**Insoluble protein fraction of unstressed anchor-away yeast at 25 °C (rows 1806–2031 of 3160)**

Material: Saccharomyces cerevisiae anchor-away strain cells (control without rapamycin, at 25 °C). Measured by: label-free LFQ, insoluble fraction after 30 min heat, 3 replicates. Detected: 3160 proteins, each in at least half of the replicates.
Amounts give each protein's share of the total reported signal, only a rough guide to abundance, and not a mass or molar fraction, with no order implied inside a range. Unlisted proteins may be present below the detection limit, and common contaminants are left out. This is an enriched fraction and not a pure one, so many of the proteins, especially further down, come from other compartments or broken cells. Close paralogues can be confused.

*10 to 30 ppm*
AIM18 – Altered inheritance of mitochondria protein 18, mitochondrial  usual location: mitochondrion
AIM6 – Altered inheritance of mitochondria protein 6
AKL1 – Serine/threonine-protein kinase AKL1
ALG6 – Dolichyl pyrophosphate Man9GlcNAc2 alpha-1,3-glucosyltransferase  usual location: endoplasmic reticulum
APE1 – Vacuolar aminopeptidase 1  usual location: vacuole
APE4 – Aspartyl aminopeptidase 4  usual location: cytoplasm and vacuole
APM1 – AP-1 complex subunit mu-1-I  usual location: cytoplasmic vesicle and clathrin-coated vesicle membrane
APM3 – AP-3 complex subunit mu  usual location: Golgi and cytoplasmic vesicle membrane
ARF2 – ADP-ribosylation factor 2  usual location: Golgi
ARG4 – Argininosuccinate lyase
ARG7 – Arginine biosynthesis bifunctional protein ArgJ, mitochondrial  usual location: mitochondrion
ARP7 – Actin-related protein 7  usual location: nucleus
ASG1 – Activator of stress genes 1  usual location: nucleus
AST2 – Protein AST2
ATP10 – Mitochondrial ATPase complex subunit ATP10  usual location: mitochondrion
AUR1 – Inositol phosphorylceramide synthase catalytic subunit AUR1  usual location: Golgi
BBC1 – Myosin tail region-interacting protein MTI1  usual location: cytoplasm and cytoskeleton
BCH1 – Protein BCH1  usual location: Golgi
BCS1 – Mitochondrial chaperone BCS1  usual location: mitochondrion
BEM1 – Bud emergence protein 1  usual location: cytoplasm and cytoskeleton
BET3 – Trafficking protein particle complex subunit BET3  usual location: Golgi and endoplasmic reticulum
BRL1 – Nucleus export protein BRL1  usual location: nucleus
BRO1 – Vacuolar-sorting protein BRO1  usual location: cytoplasm and endosome
BUL2 – Ubiquitin ligase-binding protein BUL2  usual location: cytoplasm
CAP2 – F-actin-capping protein subunit beta  usual location: cytoplasm and cytoskeleton
CBC2 – Nuclear cap-binding protein subunit 2  usual location: nucleus and cytoplasm
CCM1 – Mitochondrial 15S rRNA processing factor CCM1  usual location: mitochondrion
CCS1 – Superoxide dismutase 1 copper chaperone  usual location: cytoplasm and mitochondrion
CDC37 – Hsp90 co-chaperone Cdc37  usual location: cytoplasm
CFT1 – Protein CFT1  usual location: nucleus
CHS7 – Chitin synthase export chaperone  usual location: endoplasmic reticulum
CMP2 – Serine/threonine-protein phosphatase 2B catalytic subunit A2
COG8 – Conserved oligomeric Golgi complex subunit 8  usual location: Golgi
COQ1 – Hexaprenyl pyrophosphate synthase, mitochondrial  usual location: mitochondrion
COQ11 – MIOREX complex component 2  usual location: mitochondrion
COS1/COS3/COS2/… – Protein COS1  usual location: membrane
CPP1 – Lipid-anchored plasma membrane protein CPP1  usual location: cell membrane
CUB1 – Cu(2+) suppressing and bleomycin sensitive protein 1  usual location: cytoplasm and nucleus
CYM1 – Presequence protease, mitochondrial  usual location: mitochondrion
DCP1 – mRNA-decapping enzyme subunit 1  usual location: cytoplasm and p-body
DCW1 – Mannan endo-1,6-alpha-mannosidase DCW1  usual location: cell membrane
DET1 – Broad-range acid phosphatase DET1  usual location: cytoplasm and nucleus
DHR2 – Probable ATP-dependent RNA helicase DHR2  usual location: nucleus and nucleolus
DIG1 – Down-regulator of invasive growth 1  usual location: nucleus
DOA1 – Protein DOA1  usual location: nucleus and cytoplasm
DOT5 – Peroxiredoxin DOT5  usual location: nucleus and chromosome
DPH1 – 2-(3-amino-3-carboxypropyl)histidine synthase subunit 1  usual location: cytoplasm
DPP1 – Diacylglycerol pyrophosphate phosphatase 1  usual location: vacuole
EAF3 – Chromatin modification-related protein EAF3  usual location: nucleus
EBS1 – Nonsense-mediated mRNA decay factor EBS1  usual location: nucleus and chromosome
ECM2 – Pre-mRNA-splicing factor SLT11  usual location: nucleus
ECM32 – Putative ATP-dependent RNA helicase ECM32  usual location: cytoplasm
ESF2 – Pre-rRNA-processing protein ESF2  usual location: nucleus and nucleolus
EXG2 – Glucan 1,3-beta-glucosidase 2  usual location: cell membrane
FAA3 – Long-chain-fatty-acid--CoA ligase 3  usual location: cell membrane
FCF2 – rRNA-processing protein FCF2  usual location: nucleus and nucleolus
FKH1 – Fork head protein homolog 1  usual location: nucleus and cytoplasm
FLC3 – Putative flavin carrier protein 3  usual location: endoplasmic reticulum
FSH3 – Family of serine hydrolases 3
FTR1 – Plasma membrane iron permease  usual location: membrane
FYV7 – rRNA-processing protein FYV7  usual location: nucleus and nucleolus
GEF1 – Anion/proton exchange transporter GEF1  usual location: Golgi and endosome membrane
GEM1 – Mitochondrial Rho GTPase 1  usual location: mitochondrion
GIM5 – Prefoldin subunit 5
GPH1 – Glycogen phosphorylase  usual location: cytoplasm and cytosol
GRE2 – NADPH-dependent methylglyoxal reductase GRE2  usual location: cytoplasm and nucleus
GRX1 – Glutaredoxin-1  usual location: cytoplasm and nucleus
GRX4 – Monothiol glutaredoxin-4
HAL5 – Serine/threonine-protein kinase HAL5
HAM1 – Inosine triphosphate pyrophosphatase  usual location: cytoplasm and nucleus
HBS1 – Elongation factor 1 alpha-like protein  usual location: cytoplasm
HIS4 – Histidine biosynthesis trifunctional protein
HOS3 – Histone deacetylase HOS3  usual location: nucleus
HPM1 – Histidine protein methyltransferase 1  usual location: cytoplasm and nucleus
HSF1 – Heat shock transcription factor  usual location: nucleus
HSP42 – Heat shock protein 42
IDP2 – Isocitrate dehydrogenase [NADP] cytoplasmic  usual location: cytoplasm
INO80 – Chromatin-remodeling ATPase INO80  usual location: nucleus
INP52 – Polyphosphatidylinositol phosphatase INP52  usual location: cytoplasm and cytoskeleton
ITR1 – Myo-inositol transporter 1  usual location: cell membrane
JJJ1 – J protein JJJ1  usual location: nucleus
KIN2 – Serine/threonine-protein kinase KIN2  usual location: cytoplasm and cell membrane
LAM6 – Membrane-anchored lipid-binding protein LAM6  usual location: endoplasmic reticulum
LAP2 – Leucine aminopeptidase 2  usual location: cytoplasm and nucleus
LAS17 – Proline-rich protein LAS17
LDB7 – Chromatin structure-remodeling complex protein RSC14  usual location: nucleus
LEO1 – RNA polymerase-associated protein LEO1  usual location: nucleus and nucleoplasm
LEU9 – 2-isopropylmalate synthase 2, mitochondrial  usual location: mitochondrion
MAM3 – Protein MAM3  usual location: vacuole
MCA1 – Metacaspase-1  usual location: cytoplasm and nucleus
MCM6 – DNA replication licensing factor MCM6  usual location: nucleus
MDH2 – Malate dehydrogenase, cytoplasmic  usual location: cytoplasm
MET13 – Methylenetetrahydrofolate reductase 2
MGR2 – Protein MGR2  usual location: membrane
MHR1 – Large ribosomal subunit protein mL67  usual location: nucleus and mitochondrion
MID2 – Cell wall integrity sensor MID2  usual location: cell membrane
MLP1 – Protein MLP1  usual location: nucleus and nuclear pore complex
MMM1 – Maintenance of mitochondrial morphology protein 1  usual location: endoplasmic reticulum
MPM1 – Mitochondrial peculiar membrane protein 1  usual location: mitochondrion
MPT5 – Suppressor protein MPT5  usual location: cytoplasm
MRPL19 – Large ribosomal subunit protein uL11m  usual location: mitochondrion
MRPL22 – Large ribosomal subunit protein uL22m  usual location: mitochondrion
MRPL28 – Large ribosomal subunit protein mL40  usual location: mitochondrion
MRPL38 – Large ribosomal subunit protein uL14m  usual location: mitochondrion
MRPL7 – Large ribosomal subunit protein uL5m  usual location: mitochondrion
MRPS12 – Small ribosomal subunit protein uS12m  usual location: mitochondrion
MRPS18 – Small ribosomal subunit protein uS11m  usual location: mitochondrion
MRPS9 – Small ribosomal subunit protein uS9m  usual location: mitochondrion
MSN5 – Protein MSN5
MUP1 – High-affinity methionine permease  usual location: membrane
NAB6 – RNA-binding protein NAB6  usual location: cytoplasm
NAT5 – N-alpha-acetyltransferase NAT5  usual location: cytoplasm
NCS6 – Cytoplasmic tRNA 2-thiolation protein 1  usual location: cytoplasm and mitochondrion
NOC4 – Nucleolar complex protein 4  usual location: nucleus and nucleolus
NOP15 – Ribosome biogenesis protein 15  usual location: cytoplasm and nucleus
NPR1 – Nitrogen permease reactivator protein  usual location: cytoplasm
NUS1 – Dehydrodolichyl diphosphate synthase complex subunit NUS1  usual location: endoplasmic reticulum and lipid droplet
OPT1 – Oligopeptide transporter 1  usual location: cell membrane
OSH7 – Oxysterol-binding protein homolog 7  usual location: cytoplasm and cell membrane
OST6 – Dolichyl-diphosphooligosaccharide--protein glycosyltransferase subunit OST6  usual location: endoplasmic reticulum
OSW7 – Outer spore wall protein 7
PAP1 – Poly(A) polymerase  usual location: nucleus
PBS2 – MAP kinase kinase PBS2  usual location: cytoplasm
PEX13 – Peroxisomal membrane protein PEX13  usual location: peroxisome
PEX3 – Peroxisomal biogenesis factor 3  usual location: peroxisome
PFS2 – Polyadenylation factor subunit 2  usual location: nucleus
PGC1 – Phosphatidylglycerol phospholipase C  usual location: mitochondrion and lipid droplet
PHO87 – Inorganic phosphate transporter PHO87  usual location: membrane
PHS1 – Very-long-chain (3R)-3-hydroxyacyl-CoA dehydratase PHS1  usual location: endoplasmic reticulum and vacuole
PKC1 – Protein kinase C-like 1
PKH3 – Serine/threonine-protein kinase PKH3
POL3 – DNA polymerase delta catalytic subunit  usual location: nucleus
PPH22 – Serine/threonine-protein phosphatase PP2A-2 catalytic subunit
PRE4 – Proteasome subunit beta type-7  usual location: cytoplasm and nucleus
PRM15 – Phosphoribomutase  usual location: cytoplasm and nucleus
PRO1 – Glutamate 5-kinase  usual location: cytoplasm
PRP6 – Pre-mRNA-splicing factor 6  usual location: nucleus
PRS4 – Ribose-phosphate pyrophosphokinase 4  usual location: cytoplasm
PSR1/PSR2 – Phosphatase PSR1  usual location: cell membrane
PXP2 – Peroxisomal protein 2  usual location: peroxisome and cytoplasm
PYC1 – Pyruvate carboxylase 1  usual location: cytoplasm
QRI1 – UDP-N-acetylglucosamine pyrophosphorylase  usual location: cytoplasm
RBL2 – Tubulin-specific chaperone A  usual location: cytoplasm and cytoskeleton
REF2 – RNA end formation protein 2  usual location: nucleus
RIA1 – Ribosome assembly protein 1  usual location: cytoplasm
RIB2 – Bifunctional protein RIB2  usual location: cytoplasm
RIB4 – 6,7-dimethyl-8-ribityllumazine synthase  usual location: mitochondrion
RMD1 – Sporulation protein RMD1  usual location: cytoplasm
RMD8 – Sporulation protein RMD8  usual location: membrane
RNA15 – mRNA 3'-end-processing protein RNA15  usual location: nucleus
RPB11 – DNA-directed RNA polymerase II subunit RPB11  usual location: nucleus
RPB4 – DNA-directed RNA polymerase II subunit RPB4  usual location: nucleus and cytoplasm
RPB7 – DNA-directed RNA polymerase II subunit RPB7  usual location: nucleus and cytoplasm
RPC34 – DNA-directed RNA polymerase III subunit RPC6  usual location: nucleus
RPL21B – Large ribosomal subunit protein eL21B  usual location: cytoplasm
RRF1 – Ribosome-recycling factor, mitochondrial  usual location: mitochondrion
RRP45 – Exosome complex component RRP45  usual location: cytoplasm and nucleus
RSE1 – Pre-mRNA-splicing factor RSE1  usual location: nucleus
RSM26 – Small ribosomal subunit protein mS42  usual location: mitochondrion
RTT103 – Regulator of Ty1 transposition protein 103  usual location: nucleus
SDH4 – Succinate dehydrogenase [ubiquinone] cytochrome b small subunit, mitochondrial  usual location: mitochondrion
SFH1 – Chromatin structure-remodeling complex subunit SFH1  usual location: nucleus
SGN1 – RNA-binding protein SGN1  usual location: cytoplasm
SHE3 – SWI5-dependent HO expression protein 3  usual location: endoplasmic reticulum
SHO1 – High osmolarity signaling protein SHO1  usual location: cell membrane and bud
SIN3 – Transcriptional regulatory protein SIN3  usual location: nucleus
SIN4 – Mediator of RNA polymerase II transcription subunit 16  usual location: nucleus
SLH1 – RQC trigger complex helicase SLH1  usual location: cytoplasm and cytosol
SLX9 – Ribosome biogenesis protein SLX9  usual location: nucleus and nucleolus
SLY41 – Uncharacterized transporter SLY41  usual location: membrane
SNC1 – Synaptobrevin homolog 1  usual location: endomembrane system
SNF12 – Transcription regulatory protein SNF12  usual location: nucleus
SNF2 – Transcription regulatory protein SNF2  usual location: nucleus
SNF4 – 5'-AMP-activated protein kinase subunit gamma  usual location: nucleus and cytoplasm
SNF7 – Vacuolar-sorting protein SNF7  usual location: cytoplasm and endosome membrane
SNT1 – Probable DNA-binding protein SNT1  usual location: nucleus
SNU114 – Pre-mRNA-splicing factor SNU114  usual location: nucleus
SPO14 – Phospholipase D1
SQT1 – Ribosome assembly protein SQT1
SRP14 – Signal recognition particle subunit SRP14  usual location: cytoplasm and nucleus
SRP21 – Signal recognition particle subunit SRP21  usual location: cytoplasm and nucleus
SST2 – Protein SST2
STE13 – Dipeptidyl aminopeptidase A  usual location: vacuole
SUR2 – Sphingolipid C4-hydroxylase SUR2  usual location: endoplasmic reticulum
TAE1 – Alpha N-terminal protein methyltransferase 1  usual location: cytoplasm
TAF10 – SAGA complex/transcription factor TFIID complex subunit TAF10  usual location: nucleus
TAF11 – Transcription initiation factor TFIID subunit 11  usual location: nucleus
TAF4 – Transcription initiation factor TFIID subunit 4  usual location: nucleus
TAF9 – SAGA complex/transcription factor TFIID complex subunit TAF9  usual location: nucleus
TCA17 – TRAPP-associated protein TCA17  usual location: Golgi
TCO89 – Target of rapamycin complex 1 subunit TCO89  usual location: cell membrane and vacuole
TIM10 – Mitochondrial import inner membrane translocase subunit TIM10  usual location: mitochondrion
TIM22 – Mitochondrial import inner membrane translocase subunit TIM22  usual location: mitochondrion
TMA23 – Protein TMA23  usual location: nucleus and nucleolus
TNA1 – High-affinity nicotinic acid transporter  usual location: membrane
TOR1 – Serine/threonine-protein kinase TOR1  usual location: cell membrane and vacuole
TPO1 – Polyamine transporter 1  usual location: cell membrane
TRE1 – Uncharacterized protein TRE1  usual location: cell membrane
TRS120 – Trafficking protein particle complex II-specific subunit 120  usual location: Golgi
TRS31 – Trafficking protein particle complex subunit 31  usual location: Golgi and endoplasmic reticulum
TWF1 – Twinfilin-1  usual location: cytoplasm and cytoskeleton
TY1B-PR1 – Transposon Ty1-PR1 Gag-Pol polyprotein  usual location: cytoplasm and nucleus
UBC13 – Ubiquitin-conjugating enzyme E2 13
UBR1 – E3 ubiquitin-protein ligase UBR1
UFE1 – Syntaxin UFE1  usual location: endoplasmic reticulum
UIP4 – ULP1-interacting protein 4  usual location: endoplasmic reticulum and mitochondrion
UTR2 – Congo red hypersensitive protein 2  usual location: secreted and cell wall
VMA22 – Vacuolar ATPase assembly protein VMA22
VPS17 – Vacuolar protein sorting-associated protein 17  usual location: endomembrane system
VPS35 – Vacuolar protein sorting-associated protein 35  usual location: membrane
VPS5 – Vacuolar protein sorting-associated protein 5  usual location: cytoplasm and Golgi
WHI3 – Protein WHI3
XKS1 – Xylulose kinase  usual location: cytoplasm
YBR126W-A – Uncharacterized protein YBR126W-A  usual location: endoplasmic reticulum and membrane
YDR381C-A – Uncharacterized mitochondrial outer membrane protein YDR381C-A  usual location: mitochondrion
YGR026W – Uncharacterized membrane protein YGR026W  usual location: cell membrane
YGR250C – Uncharacterized RNA-binding protein YGR250C
YHR045W – Putative uncharacterized protein YHR045W  usual location: membrane
YKR018C – IML2-like protein YKR018C  usual location: cytoplasm and nucleus
YLR257W – Uncharacterized protein YLR257W  usual location: cytoplasm
YMR102C – WD repeat-containing protein YMR102C
YOL098C – Uncharacterized protein YOL098C
YPR011C – Uncharacterized mitochondrial carrier YPR011C  usual location: mitochondrion
YRA2 – RNA annealing protein YRA2  usual location: nucleus
YSH1 – Endoribonuclease YSH1  usual location: nucleus
YTA7 – ATPase histone chaperone YTA7  usual location: chromosome and centromere